== mppa-1 Mitochondrial-processing peptidase subunit alpha in Caenorhabditis elegans [Q95XN2] ==

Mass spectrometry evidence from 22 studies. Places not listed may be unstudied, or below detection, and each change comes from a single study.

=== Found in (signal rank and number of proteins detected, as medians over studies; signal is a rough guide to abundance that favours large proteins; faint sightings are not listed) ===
* whole animal [rank 1200 of 4700 (4 studies, 870 to 1300)]
* L4 larva [rank 1400 of 6000 (1 study)]
* gravid adult [rank 1100 of 3400 (1 study)]
* larva [rank 1200 of 3300 (1 study)]
* dauer larva [rank 1200 of 3100 (1 study)]
* whole organism [rank 1500 of 4500 (5 studies, 1200 to 2400)]
* young adult [rank 1600 of 5200 (2 studies, 1300 to 2000)]
* intestine [rank 1100 of 1800 (1 study)]
* whole body [rank 1900 of 5200 (6 studies, 1200 to 2900)]
* gonad [rank 1700 of 2500 (1 study)]

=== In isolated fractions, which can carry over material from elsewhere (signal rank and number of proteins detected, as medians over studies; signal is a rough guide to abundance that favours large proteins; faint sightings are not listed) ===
* L4 larva, mitochondria [rank 1200 of 5900 (1 study)]

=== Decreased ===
* single whole adult Caenorhabditis elegans worms; adult day 5 vs adult day 1: 1.8x (n=11)
* insoluble protein aggregates from Caenorhabditis elegans; day 6 vs day 0, wild type: 2.4x (n=3)
* whole adult C. elegans worms; day 15 vs day 1 of adulthood, wild type: 1.7x (n=4)